## Proteins secreted into the medium by submerged Arabidopsis thaliana seedling cultures [1-438 of 1754]

Young Col-0 seedlings of Arabidopsis thaliana were grown fully submerged in liquid B5 medium with sucrose for one to two weeks, and the spent medium was collected. Proteins that plants normally secrete into the apoplast, the space outside the plasma membrane, diffuse into this medium, so it serves as an accessible stand-in for apoplastic fluid. The study used it to ask which secreted proteases cut bacterial flagellin and release flg22, the peptide recognised by the immune receptor FLS2.

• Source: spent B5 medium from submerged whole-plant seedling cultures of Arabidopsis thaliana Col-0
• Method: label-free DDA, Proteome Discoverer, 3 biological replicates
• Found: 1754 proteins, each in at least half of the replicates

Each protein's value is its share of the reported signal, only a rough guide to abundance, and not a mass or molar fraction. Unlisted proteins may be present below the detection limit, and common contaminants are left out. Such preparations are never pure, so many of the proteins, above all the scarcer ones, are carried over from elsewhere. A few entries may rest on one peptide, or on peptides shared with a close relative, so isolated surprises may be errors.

• JAL10, Jacalin-related lectin 10  7.1%
• JAL9, Jacalin-related lectin 9  5.9%
• At2g14610, Pathogenesis-related protein 1  5.7%
• At2g43620, Endochitinase At2g43620  3.1%
• BG3, Probable glucan endo-1,3-beta-glucosidase BG3  2.4%
• At2g38870, Serine protease inhibitor, potato inhibitor I-type family protein  1.7%
• SBT1.7, Subtilisin-like protease SBT1.7  1.7%
• PDF1.1, Defensin-like protein 13  1.7%
• At4g16260, Probable glucan endo-1,3-beta-glucosidase At4g16260  1.5%
• NAI2, TSA1-like protein  1.4%
• BG2, Glucan endo-1,3-beta-glucosidase, acidic isoform  1.4%
• PDF1.3, Defensin-like protein 14  1.3%
• At2g43590, Endochitinase At2g43590  1.3%
• At3g53980, Bifunctional inhibitor/lipid-transfer protein/seed storage 2S albumin superfamily protein  1.3%
• At4g13360, 3-hydroxyisobutyryl-CoA hydrolase-like protein 3, mitochondrial  1.2%
• AKR4C10, Aldo-keto reductase family 4 member C10  1.2%
• ATTI1, Defensin-like protein 195  1.2%
• At4g33720, CAP (Cysteine-rich secretory proteins, Antigen 5, and Pathogenesis-related 1 protein) superfamily protein  1.1%
• At1g50060, CAP (Cysteine-rich secretory proteins, Antigen 5, and Pathogenesis-related 1 protein) superfamily protein  1.1%
• PER71, Peroxidase 71  1%
• At5g55450, Bifunctional inhibitor/lipid-transfer protein/seed storage 2S albumin superfamily protein  0.98%
• MS1, 5-methyltetrahydropteroyltriglutamate--homocysteine methyltransferase 1  0.94%
• JAL8, Jacalin-related lectin 8  0.87%
• At3g05730, Defensin-like protein 205  0.83%
• XTH24, Xyloglucan endotransglucosylase/hydrolase protein 24  0.75%
• BXL4, Beta-D-xylosidase 4  0.73%
• At1g75040, Pathogenesis-related protein 5  0.7%
• PBP1, PYK10-binding protein 1  0.68%
• JAL33, Jacalin-related lectin 33  0.66%
• JAL34, Jacalin-related lectin 34  0.65%
• At1g76160, SKU5 similar 5  0.61%
• CRK9, Putative cysteine-rich receptor-like protein kinase 9  0.6%
• PDIL1-1, Protein disulfide isomerase-like 1-1  0.58%
• DHAR1, Glutathione S-transferase DHAR1, mitochondrial  0.57%
• RGP2, UDP-arabinopyranose mutase 2  0.56%
• At3g59930, Defensin-like protein 206  0.56%
• PER59, Peroxidase 59  0.54%
• GLL23, Inactive GDSL esterase/lipase-like protein 23  0.52%
• ASPG1, Protein ASPARTIC PROTEASE IN GUARD CELL 1  0.51%
• GLL22, GDSL esterase/lipase 22  0.5%
• CRSP, CO(2)-response secreted protease  0.48%
• RNS1, Ribonuclease 1  0.46%
• XTH23, Probable xyloglucan endotransglucosylase/hydrolase protein 23  0.46%
• PER51, Peroxidase 51  0.45%
• ANN1, Annexin D1  0.45%
• PER32, Peroxidase 32  0.44%
• PER22, Peroxidase 22  0.42%
• KTI4, Kunitz trypsin inhibitor 4  0.42%
• At4g22470, protease inhibitor/seed storage/lipid transfer protein (LTP) family protein  0.41%
• TRX3, Thioredoxin H3  0.41%
• HEL, Hevein-like preproprotein  0.41%
• CHI, Endochitinase CHI  0.4%
• SCPL48, Serine carboxypeptidase-like 48  0.4%
• LTP1, Non-specific lipid-transfer protein 1  0.4%
• PRF2, Profilin-2  0.36%
• AT2G27030.3, calmodulin 5  0.34%
• AT1G03220.1, Eukaryotic aspartyl protease family protein  0.34%
• At4g13370, Plant protein of unknown function (DUF936)  0.33%
• CYCLASE1, Cyclase-like protein 1  0.33%
• UGP2, UTP--glucose-1-phosphate uridylyltransferase 2  0.33%
• DIR1, Putative lipid-transfer protein DIR1  0.33%
• GAPC2, Glyceraldehyde-3-phosphate dehydrogenase GAPC2, cytosolic  0.32%
• At2g47350, HIT zinc finger  0.31%
• At4g34480, Glucan endo-1,3-beta-glucosidase 7  0.31%
• LTP4, Non-specific lipid-transfer protein 4  0.3%
• PDCB1, PLASMODESMATA CALLOSE-BINDING PROTEIN 1  0.3%
• PER60, Peroxidase 60  0.3%
• HSP70-1, Heat shock 70 kDa protein 1  0.3%
• ENO2, Bifunctional enolase 2/transcriptional activator  0.3%
• KTI5, Kunitz trypsin inhibitor 5  0.29%
• CHI-B, Basic endochitinase B  0.27%
• ACS10, Probable aminotransferase ACS10  0.27%
• FBA8, Fructose-bisphosphate aldolase 8, cytosolic  0.27%
• LTP3, Non-specific lipid-transfer protein 3  0.26%
• NTR2, Thioredoxin reductase 2  0.25%
• MDH1, Malate dehydrogenase 1, cytoplasmic  0.25%
• At2g15220, Plant basic secretory protein (BSP) family protein  0.24%
• CYP18-4, Peptidyl-prolyl cis-trans isomerase CYP18-4  0.24%
• GRF1, 14-3-3-like protein GF14 chi  0.22%
• PGK3, Phosphoglycerate kinase 3, cytosolic  0.22%
• XTH12, Probable xyloglucan endotransglucosylase/hydrolase protein 12  0.22%
• At4g22490, Bifunctional inhibitor/lipid-transfer protein/seed storage 2S albumin superfamily protein  0.21%
• JAL20, Jacalin-related lectin 20  0.2%
• TBL37, Protein trichome birefringence-like 37  0.2%
• OSM34, Osmotin-like protein OSM34  0.2%
• RBCS-1B, Ribulose bisphosphate carboxylase small subunit 1B, chloroplastic  0.2%
• CTIMC, Triosephosphate isomerase, cytosolic  0.19%
• PME12, Probable pectinesterase/pectinesterase inhibitor 12  0.19%
• LTP6, Non-specific lipid-transfer protein 6  0.19%
• ATPD, ATP synthase subunit delta, chloroplastic  0.18%
• ChiC, Class V chitinase  0.18%
• EP3, Endochitinase EP3  0.18%
• AED3, Aspartyl protease AED3  0.18%
• ASD1, Alpha-L-arabinofuranosidase 1  0.18%
• FSD1, Superoxide dismutase [Fe] 1, chloroplastic  0.18%
• ENODL19, Early nodulin-like protein 19  0.17%
• PAG1, Proteasome subunit alpha type-3  0.17%
• PRF1, Profilin-1  0.17%
• At1g02360, Chitinase family protein  0.17%
• PME46, Probable pectinesterase/pectinesterase inhibitor 46  0.17%
• MEE23, Monolignol oxidoreductase AtBBE-like 15  0.16%
• PRB1, Pathogenesis-related protein 1  0.16%
• GULLO5, L-gulonolactone oxidase 5  0.16%
• RGP1, UDP-arabinopyranose mutase 1  0.16%
• At1g34047, Defensin-like protein 208  0.15%
• MPA1, Puromycin-sensitive aminopeptidase  0.15%
• At5g38940, Germin-like protein subfamily 1 member 11  0.15%
• CYP18-3, Peptidyl-prolyl cis-trans isomerase CYP18-3  0.15%
• TKL-1, Transketolase-1, chloroplastic  0.14%
• At4g20840, Berberine bridge enzyme-like 21  0.14%
• LTPG1, Non-specific lipid transfer protein GPI-anchored 1  0.14%
• SFGH, S-formylglutathione hydrolase  0.14%
• APM1, Aminopeptidase M1  0.14%
• At1g78830, EP1-like glycoprotein 2  0.14%
• At4g22505, Bifunctional inhibitor/lipid-transfer protein/seed storage 2S albumin superfamily protein  0.14%
• CICDH, Cytosolic isocitrate dehydrogenase [NADP]  0.13%
• PER7, Peroxidase 7  0.13%
• LAP1, Leucine aminopeptidase 1  0.13%
• GSTF2, Glutathione S-transferase F2  0.13%
• AT5G19820.1, ARM repeat superfamily protein  0.13%
• FLA9, Fasciclin-like arabinogalactan protein 9  0.13%
• AT5G13420.1, Aldolase-type TIM barrel family protein  0.13%
• CYS4, Cysteine proteinase inhibitor 4  0.13%
• NSP4, Thiohydroximate-O-sulfate sulfur/sulfate-lyase (nitrile-forming) NSP4  0.13%
• At5g14650, Pectin lyase-like superfamily protein  0.12%
• FLA2, Fasciclin-like arabinogalactan protein 2  0.12%
• PLDALPHA1, Phospholipase D alpha 1  0.12%
• At3g20370, TRAF-like family protein  0.12%
• RPS14A, Small ribosomal subunit protein uS11z  0.12%
• CYTB5-E, Cytochrome b5 isoform E  0.12%
• RBCS-1A, Ribulose bisphosphate carboxylase small subunit 1A, chloroplastic  0.12%
• RIDA, Reactive Intermediate Deaminase A, chloroplastic  0.12%
• At1g53240, Malate dehydrogenase 1, mitochondrial  0.11%
• At5g13980, Probable alpha-mannosidase At5g13980  0.11%
• MP3, Probable steroid-binding protein 3  0.11%
• MDAR2, Monodehydroascorbate reductase 2  0.11%
• PGM1, 2,3-bisphosphoglycerate-independent phosphoglycerate mutase 1  0.11%
• At2g31390, Probable fructokinase-1  0.11%
• ASP5, Aspartate aminotransferase, chloroplastic  0.11%
• AMY1, Alpha-amylase 1  0.11%
• ML3, MD-2-related lipid-recognition protein 3  0.11%
• PER34, Peroxidase 34  0.1%
• At2g44790, Uclacyanin-2  0.1%
• PDIL1-2, Protein disulfide isomerase-like 1-2  0.1%
• XTH14, Xyloglucan endotransglucosylase/hydrolase protein 14  0.1%
• GRXC2, Glutaredoxin-C2  0.098%
• CYP21-3, Peptidyl-prolyl cis-trans isomerase CYP21-3, mitochondrial  0.097%
• KTI7, Kunitz trypsin inhibitor 7  0.096%
• GLX1, Lactoylglutathione lyase GLX1  0.096%
• At1g23205, Plant invertase/pectin methylesterase inhibitor superfamily protein  0.096%
• At1g70730, Probable phosphoglucomutase, cytoplasmic 2  0.094%
• BIP2, Heat shock 70 kDa protein BIP2  0.094%
• PMEI7, Pectinesterase inhibitor 7  0.093%
• BGLU21, Beta-glucosidase 21  0.093%
• GER3, Germin-like protein subfamily 3 member 3  0.091%
• LTP8, Non-specific lipid-transfer protein 8  0.091%
• At4g30140, GDSL esterase/lipase At4g30140  0.088%
• CDC48A, Cell division control protein 48 homolog A  0.088%
• METK4, S-adenosylmethionine synthase 4  0.087%
• CSD1, Superoxide dismutase [Cu-Zn] 1  0.086%
• At5g57330, Galactose mutarotase-like superfamily protein  0.086%
• CML27, Probable calcium-binding protein CML27  0.085%
• MDAR1, Monodehydroascorbate reductase 1, peroxisomal  0.082%
• CORI3, Cystine lyase CORI3  0.082%
• FLA13, Fasciclin-like arabinogalactan protein 13  0.082%
• At1g78850, EP1-like glycoprotein 3  0.081%
• PAE11, Pectin acetylesterase 11  0.081%
• At1g23190, Probable phosphoglucomutase, cytoplasmic 1  0.08%
• PDCB4, PLASMODESMATA CALLOSE-BINDING PROTEIN 4  0.08%
• At4g07820, CAP (Cysteine-rich secretory proteins, Antigen 5, and Pathogenesis-related 1 protein) superfamily protein  0.08%
• BAM5, Beta-amylase 5  0.08%
• CAR7, Protein C2-DOMAIN ABA-RELATED 7  0.08%
• At1g29670, GDSL esterase/lipase At1g29670  0.08%
• ADF3, Actin-depolymerizing factor 3  0.08%
• GRF10, 14-3-3-like protein GF14 epsilon  0.079%
• At5g55180, O-Glycosyl hydrolases family 17 protein  0.079%
• LRR1, Leucine-rich repeat protein 1  0.077%
• ATTI4, Defensin-like protein 196  0.076%
• ALEU, Thiol protease aleurain  0.076%
• TCTP1, Translationally-controlled tumor protein 1  0.076%
• At3g16670, Pollen Ole e 1 allergen and extensin family protein  0.075%
• PDIL2-1, Protein disulfide-isomerase like 2-1  0.073%
• RD21B, Probable cysteine protease RD21B  0.073%
• PER21, Peroxidase 21  0.073%
• AGAL1, Alpha-galactosidase 1  0.073%
• PPC1, Phosphoenolpyruvate carboxylase 1  0.072%
• GSTF10, Glutathione S-transferase F10  0.071%
• BGAL8, Beta-galactosidase 8  0.07%
• GAD1, Glutamate decarboxylase 1  0.069%
• At1g79720, Eukaryotic aspartyl protease family protein  0.069%
• At1g75800, Pathogenesis-related thaumatin superfamily protein  0.068%
• ACO1, Aconitate hydratase 1  0.068%
• CEP2, KDEL-tailed cysteine endopeptidase CEP2  0.067%
• At1g29660, GDSL esterase/lipase At1g29660  0.066%
• NDK1, Nucleoside diphosphate kinase 1  0.066%
• PAP26, Bifunctional purple acid phosphatase 26  0.064%
• BFRUCT3, Acid beta-fructofuranosidase 3, vacuolar  0.064%
• JAL32, Jacalin-related lectin 32  0.063%
• FAD-OXR, Berberine bridge enzyme-like 22  0.062%
• PLAT2, PLAT domain-containing protein 2  0.062%
• LTPG13, Non-specific lipid transfer protein GPI-anchored 13  0.062%
• At4g22485, Bifunctional inhibitor/lipid-transfer protein/seed storage 2S albumin superfamily protein  0.062%
• At5g34940, Heparanase-like protein 3  0.061%
• GLU1, Ferredoxin-dependent glutamate synthase 1, chloroplastic/mitochondrial  0.06%
• At2g47540, Pollen Ole e 1 allergen and extensin family protein  0.059%
• XYL1, Alpha-xylosidase 1  0.059%
• SBT1.4, Subtilisin-like protease SBT1.4  0.058%
• ENODL2, Early nodulin-like protein 2  0.058%
• UGD4, UDP-glucose 6-dehydrogenase 4  0.057%
• PCAP1, Plasma membrane-associated cation-binding protein 1  0.057%
• CYP19-1, Peptidyl-prolyl cis-trans isomerase CYP19-1  0.057%
• CYS5, Cysteine proteinase inhibitor 5  0.057%
• At4g18250, receptor serine/threonine kinase, putative  0.057%
• VHA-A, V-type proton ATPase catalytic subunit A  0.057%
• XTH6, Probable xyloglucan endotransglucosylase/hydrolase protein 6  0.057%
• CUTA, Protein CutA, chloroplastic  0.056%
• At3g03500, TatD related DNase  0.056%
• PER39, Peroxidase 39  0.055%
• At2g20420, Succinate--CoA ligase [ADP-forming] subunit beta, mitochondrial  0.055%
• ENO3, Cytosolic enolase 3  0.054%
• SCPL20, Serine carboxypeptidase-like 20  0.053%
• BGLU25, Probable inactive beta-glucosidase 25  0.053%
• At1g56190, Phosphoglycerate kinase 2, chloroplastic  0.053%
• At5g35740, Carbohydrate-binding X8 domain superfamily protein  0.053%
• NADP-ME2, NADP-dependent malic enzyme 2  0.053%
• RD21A, Cysteine proteinase RD21A  0.053%
• KTI6, Kunitz trypsin inhibitor 6  0.053%
• At5g67130, PI-PLC X domain-containing protein At5g67130  0.053%
• PELPK1, Protein PELPK1  0.052%
• GSTF8, Glutathione S-transferase F8, chloroplastic  0.052%
• LTP2, Non-specific lipid-transfer protein 2  0.052%
• FUC95A, Alpha-L-fucosidase 2  0.052%
• LOS1, Elongation factor 2  0.052%
• RPP2B, Large ribosomal subunit protein P2y  0.051%
• LTPG6, Non-specific lipid transfer protein GPI-anchored 6  0.051%
• CYTB5-D, Cytochrome B5 isoform D  0.05%
• GDH2, Glutamate dehydrogenase 2  0.05%
• At5g23830, MD-2-related lipid recognition domain-containing protein  0.05%
• MDAR5, Monodehydroascorbate reductase, chloroplastic/mitochondrial  0.049%
• PDF1.5, Defensin-like protein 18  0.048%
• PME51, Probable pectinesterase/pectinesterase inhibitor 51  0.047%
• At5g43580, Serine protease inhibitor, potato inhibitor I-type family protein  0.047%
• BFRUCT4, Acid beta-fructofuranosidase 4, vacuolar  0.047%
• PME44, Probable pectinesterase/pectinesterase inhibitor 44  0.047%
• At1g48750, Bifunctional inhibitor/lipid-transfer protein/seed storage 2S albumin superfamily protein  0.047%
• PUB26, U-box domain-containing protein 26  0.047%
• At1g65570, Pectin lyase-like superfamily protein  0.047%
• PCAP2, Plasma membrane-associated cation-binding protein 2  0.046%
• At4g18930, Cyclic phosphodiesterase  0.046%
• CATHB3, Cathepsin B-like protease 3  0.046%
• DRT112, Plastocyanin major isoform, chloroplastic  0.045%
• SAHH1, Adenosylhomocysteinase 1  0.045%
• At1g29880, Glycine--tRNA ligase, mitochondrial 1  0.045%
• FLA1, Fasciclin-like arabinogalactan protein 1  0.045%
• CYP20-3, Peptidyl-prolyl cis-trans isomerase CYP20-3, chloroplastic  0.044%
• PATL2, Patellin-2  0.044%
• CRRSP38, Cysteine-rich repeat secretory protein 38  0.043%
• At4g00165, Putative lipid-binding protein At4g00165  0.043%
• At2g10940, Bifunctional inhibitor/lipid-transfer protein/seed storage 2S albumin superfamily protein  0.042%
• CML13, Probable calcium-binding protein CML13  0.042%
• PAB2, Proteasome subunit alpha type-2-B  0.042%
• PAA1, Proteasome subunit alpha type-6-A  0.042%
• MVP1, Inactive GDSL esterase/lipase-like protein 25  0.042%
• GRF4, 14-3-3-like protein GF14 phi  0.041%
• At1g28660, GDSL esterase/lipase At1g28660  0.041%
• CRT2, Calreticulin-2  0.041%
• PAD1, Proteasome subunit alpha type-7-A  0.04%
• At3g46280, protein kinase-related  0.04%
• FBA2, Fructose-bisphosphate aldolase 2, chloroplastic  0.04%
• XTH13, Putative xyloglucan endotransglucosylase/hydrolase protein 13  0.04%
• VHA-B3, V-type proton ATPase subunit B3  0.039%
• AED1, Aspartyl protease AED1  0.039%
• AAE3, Oxalate--CoA ligase  0.039%
• LTPG17, Non-specific lipid transfer protein GPI-anchored 17  0.039%
• FDH1, Formate dehydrogenase, chloroplastic/mitochondrial  0.039%
• APX1, L-ascorbate peroxidase 1, cytosolic  0.038%
• TGG5, Myrosinase 5  0.038%
• TIM, Triosephosphate isomerase, chloroplastic  0.038%
• MS2, 5-methyltetrahydropteroyltriglutamate--homocysteine methyltransferase 2  0.038%
• RBCS-3B, Ribulose bisphosphate carboxylase small subunit 3B, chloroplastic  0.038%
• PAE1, Proteasome subunit alpha type-5-A  0.037%
• GAPA1, Glyceraldehyde-3-phosphate dehydrogenase GAPA1, chloroplastic  0.037%
• ACBP6, Acyl-CoA-binding domain-containing protein 6  0.037%
• At1g07940, GTP binding Elongation factor Tu family protein  0.037%
• At1g14810, semialdehyde dehydrogenase family protein  0.037%
• PER8, Peroxidase 8  0.037%
• AT3G61820.1, Eukaryotic aspartyl protease family protein  0.037%
• ATTI3, Defensin-like protein 194  0.036%
• At5g19510, Elongation factor 1-beta 2  0.036%
• HS1, Stress-response A/B barrel domain-containing protein HS1  0.036%
• ACT8, Actin-8  0.036%
• At1g04800, glycine-rich protein  0.036%
• GSTU19, Glutathione S-transferase U19  0.035%
• RGP5, Probable UDP-arabinopyranose mutase 5  0.035%
• At1g57720, Probable elongation factor 1-gamma 2  0.035%
• SBT1.8, Subtilisin-like protease SBT1.8  0.035%
• At1g04820, tubulin alpha-4 chain  0.035%
• BXL6, Probable beta-D-xylosidase 6  0.034%
• At3g19430, late embryogenesis abundant protein-related / LEA protein-related  0.034%
• XTH26, Probable xyloglucan endotransglucosylase/hydrolase protein 26  0.034%
• PGIC, Glucose-6-phosphate isomerase, cytosolic  0.034%
• OASA1, Cysteine synthase 1  0.034%
• AIG2B, Protein AIG2 B  0.034%
• IPP1, Isopentenyl-diphosphate Delta-isomerase I, chloroplastic  0.034%
• GLO2, Glycolate oxidase 2  0.033%
• GLN1-2, Glutamine synthetase cytosolic isozyme 1-2  0.033%
• SAL1, 3'(2'),5'-bisphosphate nucleotidase 1  0.033%
• MTERF5, Transcription termination factor MTERF5, chloroplastic  0.033%
• PBD2, Proteasome subunit beta type-2-B  0.033%
• At2g40600, appr-1-p processing enzyme family protein  0.033%
• PER69, Peroxidase 69  0.033%
• CCOAOMT1, Caffeoyl-CoA O-methyltransferase 1  0.033%
• At2g30930, unknown protein  0.033%
• At5g56890, Protein kinase superfamily protein  0.032%
• At1g47710, Serpin-ZX  0.031%
• AIP1-2, Actin-interacting protein 1-2  0.031%
• PAC1, Proteasome subunit alpha type-4-A  0.031%
• PETs, Polyprotein of EF-Ts, chloroplastic  0.031%
• PUB14, U-box domain-containing protein 14  0.031%
• BGLU23, Beta-glucosidase 23  0.03%
• GDH1, Glycine cleavage system H protein 1, mitochondrial  0.03%
• DXR, 1-deoxy-D-xylulose 5-phosphate reductoisomerase, chloroplastic  0.03%
• At3g54040, PAR1 protein  0.03%
• At2g03505, Carbohydrate-binding X8 domain superfamily protein  0.03%
• CPN60A1, Chaperonin 60 subunit alpha 1, chloroplastic  0.029%
• TMK3, Receptor-like kinase TMK3  0.029%
• APA1, Aspartic proteinase A1  0.029%
• RD21C, Probable cysteine protease RD21C  0.029%
• RPP1A, Large ribosomal subunit protein P1w  0.029%
• ALAAT1, Alanine aminotransferase 1, mitochondrial  0.029%
• BCA1, Beta carbonic anhydrase 1, chloroplastic  0.029%
• SUMO2, Small ubiquitin-related modifier 2  0.029%
• At2g44210, Protein of Unknown Function (DUF239)  0.029%
• NUDT3, Nudix hydrolase 3  0.029%
• PDIL1-4, Protein disulfide isomerase-like 1-4  0.028%
• GAPB, Glyceraldehyde-3-phosphate dehydrogenase GAPB, chloroplastic  0.028%
• PME25, Probable pectinesterase/pectinesterase inhibitor 25  0.028%
• GSTF6, Glutathione S-transferase F6  0.028%
• DRT100, DNA damage-repair/toleration protein DRT100  0.028%
• ndhH, NAD(P)H-quinone oxidoreductase subunit H, chloroplastic  0.028%
• HISN8, Histidinol dehydrogenase, chloroplastic  0.028%
• At3g07320, O-Glycosyl hydrolases family 17 protein  0.028%
• CPN20, 20 kDa chaperonin, chloroplastic  0.028%
• PBF1, Proteasome subunit beta type-1  0.028%
• PGM2, Probable 2,3-bisphosphoglycerate-independent phosphoglycerate mutase 2  0.028%
• At5g47330, alpha/beta-Hydrolases superfamily protein  0.027%
• At1g03680, Thioredoxin M1, chloroplastic  0.027%
• PPA6, Soluble inorganic pyrophosphatase 6, chloroplastic  0.027%
• At5g08680, ATP synthase subunit beta-3, mitochondrial  0.027%
• At4g29680, Alkaline-phosphatase-like family protein  0.027%
• AGAL3, Alpha-galactosidase 3  0.027%
• RCA, Ribulose bisphosphate carboxylase/oxygenase activase, chloroplastic  0.027%
• FBA3, Fructose-bisphosphate aldolase 3, chloroplastic  0.027%
• At1g28670, GDSL esterase/lipase At1g28670  0.027%
• FLA8, Fasciclin-like arabinogalactan protein 8  0.026%
• XTH7, Probable xyloglucan endotransglucosylase/hydrolase protein 7  0.026%
• GRF3, 14-3-3-like protein GF14 psi  0.026%
• At3g20690, F-box protein At3g20690  0.026%
• PME20, Probable pectinesterase/pectinesterase inhibitor 20  0.026%
• EXLA1, Expansin-like A1  0.026%
• LTPG28, Non-specific lipid transfer protein GPI-anchored 28  0.025%
• PER52, Peroxidase 52  0.025%
• RPL9B, Large ribosomal subunit protein uL6z/uL6y  0.025%
• OOP, Organellar oligopeptidase A, chloroplastic/mitochondrial  0.025%
• P4H5, Prolyl 4-hydroxylase 5  0.025%
• XYN1, Endo-1,4-beta-xylanase 1  0.025%
• PME17, Probable pectinesterase/pectinesterase inhibitor 17  0.025%
• At3g58610, Ketol-acid reductoisomerase, chloroplastic  0.025%
• COR47, Dehydrin COR47  0.025%
• At1g14220, Ribonuclease T2 family protein  0.025%
• SPL14, Squamosa promoter-binding-like protein 14  0.025%
• SKU5, Monocopper oxidase-like protein SKU5  0.024%
• PAF1, Proteasome subunit alpha type-1-A  0.024%
• At2g36255, Putative defensin-like protein 203  0.024%
• LTP10, Non-specific lipid-transfer protein 10  0.024%
• At4g23500, Pectin lyase-like superfamily protein  0.024%
• AT2G26740.1, soluble epoxide hydrolase  0.024%
• PAE6, Pectin acetylesterase 6  0.024%
• MSD1, Superoxide dismutase [Mn] 1, mitochondrial  0.024%
• PAE3, Pectin acetylesterase 3  0.024%
• TRX2, Thioredoxin H2  0.024%
• APP1, Aminopeptidase P1  0.024%
• PDCB2, PLASMODESMATA CALLOSE-BINDING PROTEIN 2  0.024%
• RPL14B, Large ribosomal subunit protein eL14y  0.023%
• GRF7, 14-3-3-like protein GF14 nu  0.023%
• At1g58270, TRAF-like family protein  0.023%
• LRK10L-1.2, LEAF RUST 10 DISEASE-RESISTANCE LOCUS RECEPTOR-LIKE PROTEIN KINASE-like 1.2  0.023%
• At2g46140, Desiccation-related protein At2g46140  0.023%
• SAM1, S-adenosylmethionine synthase 1  0.023%
• CML14, Probable calcium-binding protein CML14  0.023%
• PSBO1, Oxygen-evolving enhancer protein 1-1, chloroplastic  0.023%
• At3g23600, alpha/beta-Hydrolases superfamily protein  0.023%
• RPP0B, Large ribosomal subunit protein uL10y  0.023%
• At5g02240, Uncharacterized protein At5g02240  0.023%
• RPL5A, Large ribosomal subunit protein uL18z  0.022%
• At5g19230, Uncharacterized GPI-anchored protein At5g19230  0.022%
• ALDH2C4, Aldehyde dehydrogenase family 2 member C4  0.022%
• At3g24170, Glutathione reductase, cytosolic  0.022%
• PER10, Peroxidase 10  0.022%
• GLN1-1, Glutamine synthetase cytosolic isozyme 1-1  0.022%
• At3g60450, Phosphoglycerate mutase family protein  0.022%
• PME24, Putative pectinesterase/pectinesterase inhibitor 24  0.022%
• FLA4, Fasciclin-like arabinogalactan protein 4  0.022%
• XTH4, Xyloglucan endotransglucosylase/hydrolase protein 4  0.022%
• AT1G03230.1, Eukaryotic aspartyl protease family protein  0.022%
• HEXO1, Beta-hexosaminidase 1  0.022%
• PPC2, Phosphoenolpyruvate carboxylase 2  0.021%
• HSP70-10, Heat shock 70 kDa protein 10, mitochondrial  0.021%
• RFNR2, Ferredoxin--NADP reductase, root isozyme 2, chloroplastic  0.021%
• At4g36010, Pathogenesis-related thaumatin superfamily protein  0.021%
• At4g22235, Defensin-like protein 95  0.021%
• At1g73180, Eukaryotic translation initiation factor eIF2A family protein  0.021%
• At2g32520, alpha/beta-Hydrolases superfamily protein  0.021%
• XYN5, Endo-1,4-beta-xylanase 5  0.021%
• TUFA, Elongation factor Tu, chloroplastic  0.021%
• ACO3, Aconitate hydratase 3, mitochondrial  0.021%
• MTHFR1, Methylenetetrahydrofolate reductase (NADH) 1  0.021%
• MVD1, Diphosphomevalonate decarboxylase MVD1, peroxisomal  0.021%
• psbD, Photosystem II D2 protein  0.021%
• P4H2, Prolyl 4-hydroxylase 2  0.021%
• BCCP1, Biotin carboxyl carrier protein of acetyl-CoA carboxylase 1, chloroplastic  0.02%
• AT1G51850.1, Leucine-rich repeat protein kinase family protein  0.02%
• At1g71950, Proteinase inhibitor, propeptide  0.02%
• NSP1, Thiohydroximate-O-sulfate sulfur/sulfate-lyase (nitrile-forming) NSP1  0.02%
• AXS2, UDP-D-apiose/UDP-D-xylose synthase 2  0.02%
• At4g22513, Bifunctional inhibitor/lipid-transfer protein/seed storage 2S albumin superfamily protein  0.02%
• ADK2, Adenosine kinase 2  0.02%
• RPSaA, Small ribosomal subunit protein uS2z  0.02%
• LFNR1, Ferredoxin--NADP reductase, leaf isozyme 1, chloroplastic  0.02%
• BXL1, Beta-D-xylosidase 1  0.02%
• ADF10, Actin-depolymerizing factor 10  0.02%
• PAE12, Pectin acetylesterase 12  0.019%
• PER70, Peroxidase 70  0.019%
• HSP90-2, Heat shock protein 90-2  0.019%
• At1g30230, Elongation factor 1-delta 1  0.019%
• RPS5A, Small ribosomal subunit protein uS7z  0.019%
• At4g25790, CAP (Cysteine-rich secretory proteins, Antigen 5, and Pathogenesis-related 1 protein) superfamily protein  0.019%
• At5g48490, Bifunctional inhibitor/lipid-transfer protein/seed storage 2S albumin superfamily protein  0.019%

Typical secreted and defence-related proteins lead the list: jacalin-related lectins, pathogenesis-related protein 1, endochitinases, beta-1,3-glucanases, defensin-like peptides, peroxidases and protease inhibitors. The subtilase SBT1.7, one of the two proteases the study links to flg22 release, ranks among the most abundant proteins. Intracellular proteins such as methionine synthase also appear, which probably reflects leakage from damaged cells in the culture. Values are each protein's share of the total measured intensity, not absolute amounts.